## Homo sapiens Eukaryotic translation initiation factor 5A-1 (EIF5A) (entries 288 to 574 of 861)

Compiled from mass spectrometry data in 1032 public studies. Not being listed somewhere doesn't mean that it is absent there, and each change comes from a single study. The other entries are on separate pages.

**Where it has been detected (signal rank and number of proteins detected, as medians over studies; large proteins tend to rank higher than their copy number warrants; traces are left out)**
acute myeloid leukemia cells; #320 of 4300 (1 study)
lymph node perfusate; #190 of 1500 (1 study)
HFFF-TERT fibroblasts (Homo sapiens with Human betaherpesvirus 5); #410 of 7000 (2 studies, 320 to 500)
differentiated neural progenitor cells; #380 of 5900 (1 study)
pericytes (Homo sapiens with Severe acute respiratory syndrome coronavirus 2); #410 of 6500 (1 study)
HFFF-TERT fibroblasts (Homo sapiens with Vaccinia virus); #420 of 6900 (2 studies, 390 to 450)
Kasumi-1 cells; #330 of 4200 (1 study)
fibroblasts (Homo sapiens with Murine respirovirus); #430 of 7300 (1 study)
SNU-C5 cells; #450 of 8000 (1 study)
tumor; #400 of 6200 (1 study)
intestinal organoids; #180 of 1200 (2 studies, 140 to 220)
NIH:OVCAR-3 cells; #370 of 4900 (1 study)
esophagus; #360 of 4600 (4 studies, 230 to 540)
breast cell lines; #260 of 2300 (1 study)
GSC456 glioblastoma stem cells; #450 of 7000 (1 study)
melanoma; #460 of 7300 (3 studies, 84 to 610)
HFFF-TERT fibroblasts; #440 of 6900 (2 studies, 440 to 450)
meninges; #300 of 3100 (1 study)
pancreatic neuroendocrine neoplasm; #450 of 7000 (1 study)
skin tumor; #320 of 3500 (2 studies)
naive pluripotent stem cells; #350 of 4300 (1 study)
osteoblasts; #460 of 7100 (1 study)
lymph node; #240 of 2000 (1 study)
PSN1 cells; #510 of 8900 (1 study)
LS180 cells; #570 of 11000 (1 study)
ARPE-19 cells; #440 of 6600 (2 studies, 89 to 800)
pancreas; #400 of 5400 (4 studies, 140 to 640)
UMRC-2 cells; #270 of 2400 (1 study)
pancreatic stroma; #250 of 2000 (1 study)
pericytes (Homo sapiens with Human immunodeficiency virus 1 with Severe acute respiratory syndrome coronavirus 2); #440 of 6500 (1 study)
skull; #360 of 4200 (2 studies, 230 to 490)
Huh7 cells (Homo sapiens with Severe acute respiratory syndrome coronavirus 2); #480 of 7600 (1 study)
BT12 cells; #270 of 2400 (1 study)
cerebral cortex; #430 of 6100 (2 studies, 410 to 460)
A673 cells; #430 of 5900 (2 studies, 380 to 480)
MEG-01 cells; #480 of 7300 (2 studies, 470 to 490)
NCI-H292 cells; #250 of 2000 (1 study)
Tig120 fibroblasts; #330 of 3500 (1 study)
HSC-6 cells; #320 of 3200 (1 study)
SCC-25 cells; #320 of 3300 (1 study)
C-33 A cells; #210 of 1400 (1 study)
primary hepatocytes; #420 of 5400 (2 studies, 380 to 450)
HEK293T cells (Homo sapiens with Human immunodeficiency virus 1); #160 of 800 (1 study)
KM12 cells; #470 of 6700 (1 study)
RERF-LC-KJ cells; #330 of 3300 (1 study)
iPSC-derived midbrain progenitor cells; #470 of 6700 (1 study)
naive B cells; #250 of 1800 (1 study)
PEO1 cells; #460 of 6300 (1 study)
astrocytes; #370 of 4000 (3 studies, 350 to 370)
adipocytes; #360 of 3700 (2 studies, 270 to 450)
skin; #350 of 3400 (10 studies, middle half 270 to 480)
Ewing sarcoma xenograft tumors (Homo sapiens with Mus musculus); #440 of 5600 (1 study)
HaCaT cells (Homo sapiens with Human alphaherpesvirus 1); #450 of 5800 (1 study)
monocyte-derived macrophages; #450 of 5800 (5 studies, 140 to 1200)
iPSC-derived neuronal cells; #520 of 7600 (1 study)
oocytes; #260 of 1900 (1 study)
prostate cancer organoids; #510 of 7100 (1 study)
retina; #390 of 4100 (2 studies, 370 to 410)
lymphoblastoid cells; #370 of 3600 (2 studies, 140 to 600)
gingiva; #230 of 1400 (1 study)
bone marrow mesenchymal stem cells; #460 of 5500 (2 studies, 290 to 630)
platelets; #370 of 3500 (4 studies, 340 to 400)
fibroblasts (Homo sapiens with human cytomegalovirus); #510 of 6600 (1 study)
Purkinje cells; #370 of 3400 (1 study)
hTERT-BJ-5ta fibroblasts; #310 of 2300 (1 study)
cortical organoids; #450 of 4800 (3 studies, 190 to 1000)
meningioma; #210 of 1100 (1 study)
pancreatic islets; #500 of 5800 (2 studies, 240 to 760)
anus; #330 of 2600 (1 study)
rectal cancer; #410 of 4000 (1 study)
ReN-derived astrocytes; #320 of 2300 (1 study)
right atrium; #480 of 5200 (2 studies, 440 to 520)
placenta barrier model; #550 of 7000 (1 study)
CD8+ CAR-T cells; #530 of 6400 (1 study)
olfactory mucosa; #380 of 3300 (1 study)
left atrium; #480 of 5300 (1 study)
cerebellum; #410 of 3700 (3 studies, 360 to 1200)
sensorimotor cortex; #380 of 3200 (1 study)
cancer cell lines; #550 of 6600 (1 study)
SW1710 cells; #340 of 2500 (1 study)
midbrain organoids; #450 of 4400 (2 studies, 300 to 600)
sonicate fluid; #360 of 2700 (1 study)
articular cartilage; #420 of 3800 (2 studies, 300 to 550)
placental villi (Homo sapiens with Zika virus); #390 of 3200 (1 study)
iPSC-derived microglia; #550 of 6500 (3 studies, 380 to 1200)
left ventricle; #520 of 5600 (4 studies, 360 to 780)
ovary; #420 of 3600 (2 studies, 210 to 620)
duodenum; #270 of 1500 (1 study)
iPSC-derived neurons; #580 of 6900 (3 studies, 300 to 2800)
blood neutrophils; #440 of 3900 (8 studies, middle half 330 to 520)
SiHa cells; #260 of 1400 (1 study)
cancer-associated fibroblasts; #580 of 6700 (2 studies, 190 to 960)
Flp-In T-REx 293 cells; #640 of 8300 (1 study)
middle temporal gyrus; #400 of 3200 (1 study)
endometrium; #450 of 4000 (1 study)
myocardium; #380 of 2800 (1 study)
Ishikawa cells; #590 of 6800 (1 study)
BPH1 cells; #280 of 1600 (1 study)
tonsil; #340 of 2200 (1 study)
1321N1 cells; #750 of 11000 (1 study)
skin fibroblasts; #480 of 4400 (3 studies, 210 to 760)
placental villi; #410 of 3200 (1 study)
endothelial cells; #380 of 2700 (2 studies, 110 to 640)
vertebral bone; #140 of 360 (1 study)
D283 Med cells; #720 of 9600 (1 study)
epidermal keratinocytes; #430 of 3400 (2 studies, 85 to 770)
Calu-3 cells; #640 of 7400 (2 studies, 520 to 760)
endometrial organoids; #240 of 1100 (1 study)
KM12SM cells; #610 of 6700 (1 study)
buccal epithelial cells; #160 of 440 (1 study)
skeletal muscle; #350 of 2200 (15 studies, middle half 290 to 450)
osteosarcoma cells; #640 of 7100 (1 study)
olfactory bulb; #450 of 3300 (1 study)
tumor-associated macrophages; #530 of 4700 (2 studies, 220 to 840)
ovarian carcinoma; #520 of 4400 (1 study)
coronary artery; #230 of 880 (1 study)
thoracic aorta; #650 of 6800 (1 study)
internal thoracic artery endothelial cells; #440 of 3000 (1 study)
glioma stem cells; #680 of 7000 (3 studies, 400 to 690)
skeletal muscle organoids; #250 of 920 (1 study)
Flp-In 293 cells; #720 of 7700 (1 study)
liver; #570 of 4700 (14 studies, middle half 470 to 720)
giant cell tumor of bone cells; #700 of 7000 (1 study)
induced hepatocytes; #640 of 5900 (1 study)
patient-derived tumoroids; #700 of 6600 (1 study)
carotid artery; #400 of 2200 (1 study)
iPSC-derived skeletal muscle cells; #290 of 1200 (1 study)
bronchoalveolar lavage fluid; #380 of 1900 (4 studies, 240 to 520)
kidney stone; #170 of 400 (1 study)
liver spheroids; #340 of 1500 (1 study)
breast; #520 of 3500 (4 studies, 280 to 860)
skull bone marrow; #580 of 4300 (1 study)
skeletal muscle fibers; #360 of 1700 (4 studies, 170 to 660)
pericytes; #720 of 6500 (1 study)
luminal progenitor cells; #680 of 5800 (1 study)
proximal tubular epithelial cells; #710 of 6400 (1 study)
ventricular zone; #460 of 2600 (1 study)
intermediate monocytes; #580 of 4100 (1 study)
RT-112 cells; #460 of 2600 (2 studies, 390 to 530)
infected red blood cells (Plasmodium falciparum with Homo sapiens); #400 of 1900 (1 study)
cortical plate; #470 of 2600 (1 study)
mammary gland; #280 of 950 (1 study)
substantia nigra; #650 of 4800 (3 studies, 290 to 1100)
RD cells (Homo sapiens with Enterovirus A71); #480 of 2600 (1 study)
lung; #540 of 3200 (8 studies, middle half 370 to 950)
adrenal gland; #750 of 6300 (3 studies, 520 to 1400)
iPSC-derived cortical neurons; #700 of 5500 (2 studies, 240 to 1200)
placenta; #420 of 2000 (2 studies, 170 to 680)
AML cells; #690 of 5200 (2 studies, 260 to 1100)
iris; #510 of 2800 (1 study)
prostate; #490 of 2500 (3 studies, 430 to 640)
mitral valve; #420 of 1900 (2 studies, 260 to 580)
pleura; #720 of 5500 (1 study)
HEK293A cells; #640 of 4400 (1 study)
kidney; #550 of 3200 (6 studies, 340 to 1200)
gingival crevicular fluid (Homo sapiens with microbial community); #490 of 2500 (1 study)
U937 cells; #790 of 6400 (3 studies, 22 to 2300)
breast tumor; #650 of 4400 (6 studies, 290 to 1100)
breast milk; #220 of 460 (1 study)
thyroid; #460 of 2000 (2 studies, 320 to 590)
skeletal muscle myotubes; #580 of 3300 (1 study)
liver microtissues; #370 of 1300 (1 study)
HFFF2 cells; #830 of 6700 (1 study)
trigeminal ganglion; #490 of 2300 (1 study)
vestibular schwannoma; #240 of 530 (1 study)
B cells; #550 of 2900 (3 studies, 280 to 1900)
MOLT-4 cells; #730 of 5000 (1 study)
premotor cortex; #630 of 3700 (1 study)
bile duct; #550 of 2800 (2 studies, 450 to 650)
THP-1 macrophages (Homo sapiens with Vaccinia virus); #890 of 7200 (1 study)
1BR3-hTERT cells; #910 of 7400 (1 study)
HFFF2 cells (Homo sapiens with Human betaherpesvirus 5); #880 of 6800 (1 study)
cardiac organoids; #620 of 3400 (1 study)
hair shaft; #220 of 440 (1 study)
VM-Cub-1 cells; #530 of 2400 (1 study)
limbal epithelial stem cells; #690 of 4100 (1 study)
outer foreskin; #270 of 600 (1 study)
A549-ACE2 cells; #870 of 6300 (1 study)
heart left ventricle; #610 of 3100 (3 studies, 320 to 5100)
kidney cortex; #880 of 6200 (1 study)
frontal cortex; #700 of 3900 (4 studies, 300 to 1200)
induced neurons; #870 of 5900 (5 studies, 140 to 1100)
drain fluid; #440 of 1500 (1 study)
A549-ACE2 cells (Homo sapiens with Severe acute respiratory syndrome coronavirus 2); #920 of 6300 (1 study)
dermal interstitial fluid; #250 of 480 (1 study)
surgical drain fluid; #480 of 1700 (1 study)
breast lobules; #350 of 900 (1 study)
dermis; #490 of 1800 (2 studies, 450 to 540)
sural nerve; #360 of 920 (1 study)
inner foreskin; #280 of 580 (1 study)
colon; #780 of 4400 (5 studies, 520 to 1800)
craniopharyngioma; #710 of 3600 (1 study)
OMM2.3 cells; #690 of 3300 (1 study)
hippocampus; #770 of 4100 (2 studies, 640 to 910)
gastric tumor tissue immune cells; #490 of 1600 (1 study)
white matter; #600 of 2500 (4 studies, 460 to 800)
uterine fluid; #600 of 2400 (1 study)
KCNR cells; #1100 of 8700 (1 study)
colorectal adenoma; #900 of 5200 (2 studies, 150 to 1600)
heart; #810 of 4200 (3 studies, 450 to 960)
myospheres; #620 of 2500 (1 study)
abdominal aorta; #310 of 600 (1 study)
cervix; #270 of 460 (1 study)
urothelial cells; #1100 of 7500 (1 study)
glomerulus; #490 of 1400 (3 studies, 330 to 990)
left ventricle myocardium; #370 of 800 (1 study)
umbilical artery; #290 of 500 (1 study)
MCF7 and T47D cells; #1100 of 7400 (1 study)
lung microvascular endothelial cells; #890 of 4600 (1 study)
renal proximal tubular epithelial cells; #1100 of 7500 (1 study)
urothelial cells (Homo sapiens with BK polyomavirus); #1200 of 7500 (1 study)
nasal mucosa; #840 of 4000 (1 study)
gingival crevicular fluid; #400 of 880 (1 study)
brain; #910 of 4700 (3 studies, 280 to 980)
renal proximal tubular epithelial cells (Homo sapiens with BK polyomavirus); #1200 of 7500 (1 study)
honeycomb cyst airway; #800 of 3500 (1 study)
tubulointerstitium; #490 of 1300 (1 study)
gingival fibroblasts (Homo sapiens with Human alphaherpesvirus 1); #990 of 5200 (1 study)
nasal secretions; #520 of 1400 (1 study)
bone marrow stromal cells; #740 of 2800 (2 studies, 240 to 1200)
HFF cells infected with parasites (Toxoplasma gondii with Homo sapiens); #890 of 4000 (1 study)
Huh7 cells (Homo sapiens with SARS coronavirus); #1100 of 6500 (1 study)
seminal vesicle; #600 of 1800 (1 study)
medulla-derived Silk-Ovarioids; #340 of 580 (1 study)
N/TERT-1 keratinocytes; #1200 of 6900 (1 study)
ovarian clear cell carcinoma cells; #1100 of 6100 (1 study)
spleen; #830 of 3200 (1 study)
U1 cells (Homo sapiens with Human immunodeficiency virus 1); #1200 of 6400 (1 study)
double-positive cells; #1100 of 5800 (1 study)
temporal lobe; #910 of 3800 (1 study)
glioblastoma stem cells; #810 of 2900 (2 studies, 220 to 1400)
Mast97 cells; #1400 of 8700 (1 study)
MAST109 cells; #1400 of 8700 (1 study)
cortex-derived Silk-Ovarioids; #360 of 580 (1 study)
neurons; #1200 of 5800 (1 study)
intestine; #780 of 2600 (1 study)
sperm; #890 of 3300 (4 studies, 470 to 960)
gastric tumor stroma; #610 of 1500 (1 study)
appendix; #700 of 2000 (1 study)
iPSC-derived neural cells; #1400 of 8300 (1 study)
fibroblastic foci; #820 of 2700 (1 study)
vagina (microbial community with Homo sapiens); #360 of 520 (1 study)
cultured breast cell line; #1400 of 6900 (1 study)
iPSC-derived astrocytes; #1400 of 6800 (2 studies, 450 to 2300)
dentate gyrus; #1200 of 4900 (1 study)
prefrontal cortex; #670 of 1600 (3 studies, 600 to 1200)
blood plasma; #530 of 1000 (3 studies, 350 to 610)
anterior lens capsule; #1200 of 5500 (1 study)
parietal cortex; #1000 of 3700 (1 study)
carotid atherosclerotic plaque; #680 of 1600 (1 study)
gastric tumor tissue; #660 of 1500 (1 study)
chorionic villi; #670 of 1500 (1 study)
chronic lymphocytic leukemia cells; #1100 of 4000 (2 studies, 630 to 1600)
semen; #460 of 720 (1 study)
bile; #790 of 2000 (2 studies, 560 to 1000)
fibroblasts (Homo sapiens with Human betaherpesvirus 5); #1500 of 6900 (1 study)
epithelium overlying fibroblastic foci; #910 of 2500 (1 study)
vertebral bone marrow; #510 of 760 (1 study)
uterosacral ligament; #560 of 870 (1 study)
occipital cortex; #1200 of 3800 (1 study)
medulla oblongata; #1100 of 2900 (1 study)
K029A cells; #1600 of 6600 (1 study)
3D bone model; #1200 of 3300 (1 study)
cervical squamous cell carcinoma cells; #1600 of 6300 (1 study)
urine; #960 of 2300 (3 studies, 480 to 1100)
HBLAK cells; #1000 of 2400 (1 study)
dental plaque (microbial community with Homo sapiens); #1000 of 2500 (1 study)
temporal artery; #1400 of 4200 (1 study)
MCF7-TR cells; #770 of 1300 (1 study)
small airway; #1100 of 2600 (1 study)
telencephalic organoids; #1700 of 5900 (1 study)
occipital artery; #1400 of 4200 (1 study)
CHME3 cells; #1500 of 3800 (1 study)
NCI-H660 cells; #2400 of 9500 (1 study)
iPSC-derived cardioids; #1700 of 4600 (1 study)
amniotic fluid; #1100 of 1800 (1 study)
CHP-212 cells; #1200 of 1900 (1 study)
motor cortex; #1600 of 3000 (1 study)
urothelial tumoroids; #1800 of 3800 (1 study)
temporal cortex; #2100 of 4800 (2 studies, 1700 to 2500)
ABC-1 cells; #1800 of 3300 (1 study)
urothelial tumor cells; #1900 of 3700 (1 study)
differentiated neurons; #1800 of 3200 (1 study)
neuroepithelial stem cells; #2100 of 3200 (1 study)
synovial membrane; #3500 of 7000 (1 study)
mesenchymal stem cells; #3600 of 6300 (1 study)
OCI-AML2 cells; #3100 of 4400 (1 study)